PE O-18:1_18:2

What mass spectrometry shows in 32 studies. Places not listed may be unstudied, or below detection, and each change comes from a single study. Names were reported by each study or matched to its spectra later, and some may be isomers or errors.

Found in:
- blood plasma (Mus musculus): 4 studies
- blood plasma (Homo sapiens): 3 studies
- left ventricle (Homo sapiens): 2 studies
- MIA PaCa-2 cells (Homo sapiens): 2 studies
- heart (Mus musculus): 2 studies
- liver (Mus musculus): 2 studies
- skeletal muscle (Danio rerio): 1 study
- whole body (Haemonchus contortus): 1 study
- tongue (Homo sapiens): 1 study
- feces (Homo sapiens): 1 study
- PANC-1 cells (Homo sapiens): 1 study
- HT-1080 cells (Homo sapiens): 1 study
- adrenal gland (Mus musculus): 1 study
- brown adipose tissue (Mus musculus): 1 study
- kidney (Mus musculus): 1 study
- small intestine (Mus musculus): 1 study
- testis (Mus musculus): 1 study
- gastroesophageal junction (Mus musculus): 1 study
- lung (Mus musculus): 1 study
- lung (Mus musculus with Mycobacterium tuberculosis): 1 study
- adipose tissue (Mus musculus): 1 study
- bone marrow myeloid cells (Mus musculus): 1 study
- white adipose tissue (Mus musculus): 1 study
- heart ventricle (Mus musculus): 1 study
- CD8+ T cells (Mus musculus): 1 study
- bone marrow-derived macrophages (Mus musculus): 1 study
- blood serum (Rattus norvegicus): 1 study
- blood plasma (Rattus norvegicus): 1 study
- gastrocnemius muscle (Rattus norvegicus): 1 study
- heart (Rattus norvegicus): 1 study
- kidney (Rattus norvegicus): 1 study
- lung (Rattus norvegicus): 1 study
- liver (Rattus norvegicus): 1 study
- brown adipose tissue (Rattus norvegicus): 1 study
- white adipose tissue (Rattus norvegicus): 1 study

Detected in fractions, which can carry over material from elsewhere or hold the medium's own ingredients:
- skeletal muscle, mitochondria (Homo sapiens): 1 study
- skeletal muscle, mitochondria (Mus musculus): 1 study
- kidney cortex, mitochondria (Rattus norvegicus): 1 study

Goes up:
- blood plasma of 26-week-old female mice | alkylglycerol diet vs standard chow, in dilated cardiomyopathy | 16-fold (n=7)
- blood plasma of 26-week-old female mice | alkylglycerol diet vs standard chow, in non-transgenic mice | 10-fold (n=11)
- blood plasma of 26-week-old male mice | alkylglycerol diet vs standard chow, in dilated cardiomyopathy | 12-fold (n=8)
- bone marrow-derived macrophages from mice | LPS plus IFNγ vs untreated | 1.6-fold (n=4)
- activated OT-I CD8+ T cells from mice expanded in culture | phosphoethanolamine (1 day) vs control medium | 3.9-fold (n=5)
- activated OT-I CD8+ T cells from mice expanded in culture | phosphoethanolamine (3 days) vs control medium | 5.7-fold (n=5)
- activated OT-I CD8+ T cells from mice expanded in culture | phosphoethanolamine (5 days) vs control medium | 6.1-fold (n=5)
- ventricles of 26-week-old female mice | alkylglycerol diet vs standard chow, in dilated cardiomyopathy | 9-fold (n=7)
- ventricles of 26-week-old female mice | alkylglycerol diet vs standard chow, in non-transgenic mice | 17-fold (n=11)
- ventricles of 26-week-old male mice | dilated cardiomyopathy vs non-transgenic, both on standard chow | 1.5-fold (n=7)
- ventricles of 26-week-old male mice | alkylglycerol diet vs standard chow, in dilated cardiomyopathy | 7.1-fold (n=8)
- ventricles of 26-week-old male mice | alkylglycerol diet vs standard chow, in non-transgenic mice | 13-fold (n=7)
- testis of 8-10 week old male C57BL/6J mice | Fads2 knockout vs wild type | 4.2-fold (n=3)
- ventricles of approximately 20-week-old female FVB/N mice | caPI3K transgene (homozygous) vs non-transgenic, females | 1.6-fold (n=12)
- ventricles of approximately 20-week-old female FVB/N mice | caPI3K transgene (heterozygous) vs non-transgenic, females | 1.5-fold (n=9)
- ventricles of approximately 20-week-old male FVB/N mice | caPI3K transgene (homozygous) vs non-transgenic, males | 1.7-fold (n=8)
- ventricles of approximately 20-week-old male FVB/N mice | caPI3K transgene (heterozygous) vs non-transgenic, males | 1.5-fold (n=9)

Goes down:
- plasma of female mice with experimental autoimmune encephalomyelitis | lauric acid-rich diet vs normal chow, both with vehicle | 3.7-fold (n=9)
- ventricles of approximately 20-week-old female FVB/N mice | dnPI3K transgene (homozygous) vs non-transgenic, females | 1.7-fold (n=11)
- ventricles of approximately 20-week-old female FVB/N mice | dnPI3K transgene (heterozygous) vs non-transgenic, females | 1.5-fold (n=10)
- ventricles of approximately 20-week-old male FVB/N mice | dnPI3K transgene (homozygous) vs non-transgenic, males | 1.7-fold (n=7)